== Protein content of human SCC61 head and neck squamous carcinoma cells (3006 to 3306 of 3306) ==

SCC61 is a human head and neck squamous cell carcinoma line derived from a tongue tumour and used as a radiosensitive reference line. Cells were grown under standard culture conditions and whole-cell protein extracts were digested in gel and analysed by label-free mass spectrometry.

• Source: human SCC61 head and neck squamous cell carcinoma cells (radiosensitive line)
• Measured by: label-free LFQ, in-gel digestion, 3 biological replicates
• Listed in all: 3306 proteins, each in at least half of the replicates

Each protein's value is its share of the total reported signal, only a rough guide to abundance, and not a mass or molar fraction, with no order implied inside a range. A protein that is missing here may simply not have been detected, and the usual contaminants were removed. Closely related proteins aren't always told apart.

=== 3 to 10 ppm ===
• ACOT1 – Acyl-coenzyme A thioesterase 1
• ADPGK – ADP-dependent glucokinase
• AHR – Aryl hydrocarbon receptor
• ALAD – Delta-aminolevulinic acid dehydratase
• ANKRD22 – Ankyrin repeat domain-containing protein 22
• APPL1 – DCC-interacting protein 13-alpha
• ASAP1 – Arf-GAP with SH3 domain, ANK repeat and PH domain-containing protein 1
• ATP6V0A1 – V-type proton ATPase 116 kDa subunit a 1
• AVL9 – Late secretory pathway protein AVL9 homolog
• BAZ1B – Tyrosine-protein kinase BAZ1B
• BRCC3 – Lys-63-specific deubiquitinase BRCC36
• C1GALT1C1 – C1GALT1-specific chaperone 1
• C1QTNF3-AMACR – Complement C1q tumor necrosis factor-related protein 3
• CASP2 – Caspase-2
• CCDC97 – Coiled-coil domain-containing protein 97
• CCDC9B – Coiled-coil domain-containing protein 9B
• CDC42BPB – Serine/threonine-protein kinase MRCK beta
• CDH13 – Cadherin-13
• CDK12 – Cyclin-dependent kinase 12
• CEP290 – Centrosomal protein of 290 kDa
• CHRAC1 – Chromatin accessibility complex protein 1
• CLIC3 – Chloride intracellular channel protein 3
• CNOT11 – CCR4-NOT transcription complex subunit 11
• COA7 – Cytochrome c oxidase assembly factor 7
• COG7 – Conserved oligomeric Golgi complex subunit 7
• COL2A1 – Collagen alpha-1(II) chain
• COQ5 – 2-methoxy-6-polyprenyl-1,4-benzoquinol methylase, mitochondrial
• CREG1 – Protein CREG1
• CRYZ – Quinone oxidoreductase
• CTNND2 – Catenin delta-2
• CTSZ – Cathepsin Z
• DDAH2 – Putative hydrolase DDAH2
• DDX28 – Probable ATP-dependent RNA helicase DDX28
• DDX50 – ATP-dependent RNA helicase DDX50
• DGKA – Diacylglycerol kinase alpha
• DHCR7 – 7-dehydrocholesterol reductase
• DHODH – Dihydroorotate dehydrogenase (quinone), mitochondrial
• DHRS1 – Dehydrogenase/reductase SDR family member 1
• DKK1 – Dickkopf-related protein 1
• DMAC2L – ATP synthase subunit s, mitochondrial
• DNAJC17 – DnaJ homolog subfamily C member 17
• DPH5 – Diphthine methyl ester synthase
• ECE1 – Endothelin-converting enzyme 1
• EFNB1 – Ephrin-B1
• EHBP1L1 – EH domain-binding protein 1-like protein 1
• EHHADH – Peroxisomal bifunctional enzyme
• ELMO3 – Engulfment and cell motility protein 3
• ELP3 – Elongator complex protein 3
• ELP6 – Elongator complex protein 6
• F8A1 – 40-kDa huntingtin-associated protein
• FAM118A – Protein FAM118A
• FAM83G – Protein FAM83G
• FASTKD2 – FAST kinase domain-containing protein 2, mitochondrial
• FCHO2 – F-BAR domain only protein 2
• FGFBP1 – Fibroblast growth factor-binding protein 1
• FLAD1 – FAD synthase
• FTO – Alpha-ketoglutarate-dependent dioxygenase FTO
• GDA – Guanine deaminase
• GLA – Alpha-galactosidase A
• GPATCH11 – G patch domain-containing protein 11
• GRK2 – Beta-adrenergic receptor kinase 1
• GSTZ1 – Maleylacetoacetate isomerase
• GTSE1 – G2 and S phase-expressed protein 1
• H1-0 – Histone H1.0
• HACD2 – Very-long-chain (3R)-3-hydroxyacyl-CoA dehydratase 2
• HDDC2 – 5'-deoxynucleotidase HDDC2
• HECTD3 – E3 ubiquitin-protein ligase HECTD3
• HIF1AN – Hypoxia-inducible factor 1-alpha inhibitor
• HINT2 – Adenosine 5'-monophosphoramidase HINT2
• HRSP12 – Ribonuclease UK114
• IAH1 – Isoamyl acetate-hydrolyzing esterase 1 homolog
• IMPDH1 – Inosine-5-monophosphate dehydrogenase
• KIF3A – Kinesin-like protein KIF3A
• LATS1 – Serine/threonine-protein kinase LATS1
• LEO1 – RNA polymerase-associated protein LEO1
• LIMD1 – LIM domain-containing protein 1
• LPCAT3 – Lysophospholipid acyltransferase 5
• LPP – Lipoma-preferred partner
• LRRC40 – Leucine-rich repeat-containing protein 40
• LSM4 – U6 snRNA-associated Sm-like protein LSm4
• LSM7 – U6 snRNA-associated Sm-like protein LSm7
• MACROH2A1 – Core histone macro-H2A.1
• MAN1B1 – Endoplasmic reticulum mannosyl-oligosaccharide 1,2-alpha-mannosidase
• MAP7D3 – MAP7 domain-containing protein 3
• MED27 – Mediator of RNA polymerase II transcription subunit 27
• MED4 – Mediator of RNA polymerase II transcription subunit 4
• METTL3 – N6-adenosine-methyltransferase 70 kDa subunit
• MICU1 – Calcium uptake protein 1, mitochondrial
• MRPL14 – Large ribosomal subunit protein uL14m
• MTM1 – Myotubularin
• NACC1 – Nucleus accumbens-associated protein 1
• NHEJ1 – Non-homologous end-joining factor 1
• NMD3 – 60S ribosomal export protein NMD3
• NR2C2AP – Nuclear receptor 2C2-associated protein
• NT5C3B – 7-methylguanosine phosphate-specific 5'-nucleotidase
• NUBPL – Iron-sulfur cluster transfer protein NUBPL
• NUDT16 – U8 snoRNA-decapping enzyme
• ORC5 – Origin recognition complex subunit 5
• OSBPL11 – Oxysterol-binding protein-related protein 11
• OXA1L – Mitochondrial inner membrane protein OXA1L
• PDCD11 – Protein RRP5 homolog
• PDCL – Phosducin-like protein
• PEX14 – Peroxisomal membrane protein PEX14
• PEX3 – Peroxisomal biogenesis factor 3
• PEX5 – Peroxisomal targeting signal 1 receptor
• PHLDB1 – Pleckstrin homology-like domain family B member 1
• PLD3 – Phospholipase D3
• PLRG1 – Pleiotropic regulator 1
• PNPLA6 – Patatin-like phospholipase domain-containing protein 6
• PRCC – Proline-rich protein PRCC
• PRKAR1B – cAMP-dependent protein kinase type I-beta regulatory subunit
• PRKCI – Protein kinase C iota type
• PRPF38B – Pre-mRNA-splicing factor 38B
• PRPF4B – Serine/threonine-protein kinase PRP4 homolog
• PSRC1 – Proline/serine-rich coiled-coil protein 1
• PTHLH – Parathyroid hormone-related protein
• PWP1 – Periodic tryptophan protein 1 homolog
• QPCTL – Glutaminyl-peptide cyclotransferase-like protein
• QSOX2 – Sulfhydryl oxidase 2
• RABEP1 – Rab GTPase-binding effector protein 1
• RABGAP1L – Rab GTPase-activating protein 1-like, isoform 10
• RAD21 – Double-strand-break repair protein rad21 homolog
• RASAL2 – Ras GTPase-activating protein nGAP
• RCCD1 – RCC1 domain-containing protein 1
• RNF25 – E3 ubiquitin-protein ligase RNF25
• RPL22L1 – 60S ribosomal protein L22-like 1
• RTN4IP1 – NAD(P)H oxidoreductase RTN4IP1, mitochondrial
• SAAL1 – Protein SAAL1
• SCAF8 – Protein SCAF8
• SCCPDH – Saccharopine dehydrogenase-like oxidoreductase
• SDSL – Serine dehydratase-like
• SHCBP1 – SHC SH2 domain-binding protein 1
• SLC25A12 – Electrogenic aspartate/glutamate antiporter SLC25A12, mitochondrial
• SLC27A4 – Long-chain fatty acid transport protein 4
• SLC44A2 – Choline transporter-like protein 2
• SMARCA4 – Transcription activator BRG1
• SNX27 – Sorting nexin-27
• SPECC1 – Cytospin-B
• SRGAP1 – SLIT-ROBO Rho GTPase-activating protein 1
• STARD13 – StAR-related lipid transfer protein 13
• STT3B – Dolichyl-diphosphooligosaccharide--protein glycosyltransferase subunit STT3B
• STXBP3 – Syntaxin-binding protein 3
• TANC1 – Protein TANC1
• TBCE – Tubulin-specific chaperone E
• TBL3 – Transducin beta-like protein 3
• TFB1M – Dimethyladenosine transferase 1, mitochondrial
• THOC7 – THO complex subunit 7
• THYN1 – Thymocyte nuclear protein 1
• TIMM13 – Mitochondrial import inner membrane translocase subunit Tim13
• TNFRSF10A – Tumor necrosis factor receptor superfamily member 10A
• TONSL – Tonsoku-like protein
• TRIOBP – TRIO and F-actin-binding protein
• TRMT1L – tRNA (guanine(27)-N(2))-dimethyltransferase
• TUT7 – Terminal uridylyltransferase 7
• UBE3C – Ubiquitin-protein ligase E3C
• UEVLD – Ubiquitin-conjugating enzyme E2 variant 3
• UPF2 – Regulator of nonsense transcripts 2
• UQCC1 – Ubiquinol-cytochrome-c reductase complex assembly factor 1
• USP24 – Ubiquitin carboxyl-terminal hydrolase 24
• UTP11 – Probable U3 small nucleolar RNA-associated protein 11
• UTP23 – rRNA-processing protein UTP23 homolog
• UTP4 – U3 small nucleolar RNA-associated protein 4 homolog
• VAC14 – Protein VAC14 homolog
• VPS26B – Vacuolar protein sorting-associated protein 26B
• VPS28 – Vacuolar protein sorting-associated protein 28 homolog
• WASF2 – Actin-binding protein WASF2
• WDR26 – WD repeat-containing protein 26
• WFS1 – Wolframin
• YIF1A – Protein YIF1A
• ZFAND2B – AN1-type zinc finger protein 2B
• ZFC3H1 – Zinc finger C3H1 domain-containing protein
• ZFTRAF1 – Zinc finger TRAF-type-containing protein 1
• ZPR1 – Zinc finger protein ZPR1

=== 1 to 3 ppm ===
• ABCD1 – ATP-binding cassette sub-family D member 1
• AFG2B – ATPase family gene 2 protein homolog B
• AFTPH – Aftiphilin
• ANAPC5 – Anaphase-promoting complex subunit 5
• ANAPC7 – Anaphase-promoting complex subunit 7
• ATP2B4 – Plasma membrane calcium-transporting ATPase 4
• ATR – Serine/threonine-protein kinase ATR
• ATRX – Transcriptional regulator ATRX
• BCAP29 – B-cell receptor-associated protein 29
• BET1 – BET1 homolog
• BHMT – Betaine--homocysteine S-methyltransferase 1
• CBR3 – Carbonyl reductase [NADPH] 3
• CCDC186 – Coiled-coil domain-containing protein 186
• CDC42BPG – Serine/threonine-protein kinase MRCK gamma
• CDK5 – Cyclin-dependent kinase 5
• COMMD7 – COMM domain-containing protein 7
• CTSL – Procathepsin L
• CUX1 – Protein CASP
• DBT – Lipoamide acyltransferase component of branched-chain alpha-keto acid dehydrogenase complex, mitochondrial
• DIAPH2 – Protein diaphanous homolog 2
• DNPH1 – 2-deoxynucleoside 5-phosphate N-hydrolase 1
• DPH1 – Diphthamide biosynthesis protein 1
• DSCC1 – Sister chromatid cohesion protein DCC1
• ELP5 – Elongator complex protein 5
• ENDOG – Endonuclease G, mitochondrial
• EP400 – E1A-binding protein p400
• ERCC5 – DNA repair protein complementing XP-G cells
• EXOSC3 – Exosome complex component RRP40
• FADD – FAS-associated death domain protein
• FRMD6 – FERM domain-containing protein 6
• FXN – Frataxin, mitochondrial
• FYTTD1 – UAP56-interacting factor
• GCC1 – GRIP and coiled-coil domain-containing protein 1
• GCC2 – GRIP and coiled-coil domain-containing protein 2
• HIP1 – Huntingtin-interacting protein 1
• HMG20A – High mobility group protein 20A
• HMGA2 – High mobility group protein HMGI-C
• HSD17B8 – (3R)-3-hydroxyacyl-CoA dehydrogenase
• JAG1 – Protein jagged-1
• KIF14 – Kinesin-like protein KIF14
• KIF15 – Kinesin-like protein KIF15
• KIZ – Centrosomal protein kizuna
• LGALSL – Galectin-related protein
• LIPA – Lysosomal acid lipase/cholesteryl ester hydrolase
• LRRC20 – Leucine-rich repeat-containing protein 20
• LRSAM1 – E3 ubiquitin-protein ligase LRSAM1
• MAP4K4 – Mitogen-activated protein kinase kinase kinase kinase 4
• MARS2 – Methionine--tRNA ligase, mitochondrial
• MAZ – Myc-associated zinc finger protein
• MTCH2 – Mitochondrial carrier homolog 2
• MTERF3 – Transcription termination factor 3, mitochondrial
• MZT2B – Mitotic-spindle organizing protein 2B
• NAA20 – N-alpha-acetyltransferase 20
• NCKIPSD – NCK-interacting protein with SH3 domain
• NEDD1 – Protein NEDD1
• NKRF – NF-kappa-B-repressing factor
• NMRAL1 – NmrA-like family domain-containing protein 1
• NNMT – Nicotinamide N-methyltransferase
• NPEPL1 – Probable aminopeptidase NPEPL1
• NSMCE3 – Non-structural maintenance of chromosomes element 3 homolog
• PARN – Poly(A)-specific ribonuclease PARN
• PLEKHA2 – Pleckstrin homology domain-containing family A member 2
• PMS1 – PMS1 protein homolog 1
• POLR2I – DNA-directed RNA polymerase II subunit RPB9
• POLR3C – DNA-directed RNA polymerase III subunit RPC3
• POLR3G – DNA-directed RNA polymerase III subunit RPC7
• PRCP – Lysosomal Pro-X carboxypeptidase
• PRKD2 – Serine/threonine-protein kinase D2
• PTGR2 – Prostaglandin reductase 2
• PTPRZ1 – Receptor-type tyrosine-protein phosphatase zeta
• RAB9A – Ras-related protein Rab-9A
• RACGAP1 – Rac GTPase-activating protein 1
• RARS2 – Probable arginine--tRNA ligase, mitochondrial
• RBMXL1 – RNA binding motif protein, X-linked-like-1
• RCL1 – RNA 3-terminal phosphate cyclase-like protein
• RCN3 – Reticulocalbin-3
• RELL1 – RELT-like protein 1
• RIOX1 – Ribosomal oxygenase 1
• RNF213 – E3 ubiquitin-protein ligase RNF213
• RNMTL1 – RNA methyltransferase-like protein 1
• RP2 – Protein XRP2
• RRP1 – Ribosomal RNA processing protein 1 homolog A
• SAMD9L – Sterile alpha motif domain-containing protein 9-like
• SH3PXD2A – SH3 and PX domain-containing protein 2A
• SHPK – Sedoheptulokinase
• SLC6A6 – Sodium- and chloride-dependent taurine transporter
• SMG1 – Serine/threonine-protein kinase SMG1
• STAU2 – Double-stranded RNA-binding protein Staufen homolog 2
• SURF6 – Surfeit locus protein 6
• SVIL – Supervillin
• TAF9 – Transcription initiation factor TFIID subunit 9B
• THOC6 – THO complex subunit 6
• TIMP2 – Metalloproteinase inhibitor 2
• TJAP1 – Tight junction-associated protein 1
• TMEM205 – Transmembrane protein 205
• TNIP1 – TNFAIP3-interacting protein 1
• TRAM1 – Translocating chain-associated membrane protein 1
• TRAPPC2L – Trafficking protein particle complex subunit 2-like protein
• TRDN – Triadin
• TRNT1 – CCA tRNA nucleotidyltransferase 1, mitochondrial
• TRPT1 – tRNA 2-phosphotransferase 1
• TSR3 – 18S rRNA aminocarboxypropyltransferase
• TTPAL – Alpha-tocopherol transfer protein-like
• UQCC2 – Ubiquinol-cytochrome-c reductase complex assembly factor 2
• WDR6 – WD repeat-containing protein 6
• WRAP53 – Telomerase Cajal body protein 1
• XPA – DNA repair protein complementing XP-A cells
• XPO4 – Exportin-4
• XRN1 – 5-3 exoribonuclease 1
• ZBTB8OS – Protein archease
• ZNF638 – Zinc finger protein 638

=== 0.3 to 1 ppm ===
• AKAP9 – A-kinase anchor protein 9
• CERS6 – Ceramide synthase 6
• DUSP11 – RNA/RNP complex-1-interacting phosphatase
• FARS2 – Phenylalanine--tRNA ligase, mitochondrial
• HDHD2 – Haloacid dehalogenase-like hydrolase domain-containing protein 2
• HTT – Huntingtin
• IRS1 – Insulin receptor substrate 1
• KIAA1217 – Sickle tail protein homolog
• MED25 – Mediator of RNA polymerase II transcription subunit 25
• MID1 – E3 ubiquitin-protein ligase Midline-1
• RABEP2 – Rab GTPase-binding effector protein 2
• RBM19 – Probable RNA-binding protein 19
• ST7 – Suppressor of tumorigenicity 7 protein
• TUBGCP4 – Gamma-tubulin complex component 4
• ZBTB11 – Zinc finger and BTB domain-containing protein 11
• ZMYND8 – Protein kinase C-binding protein 1
• ZNF578 – Zinc finger protein 578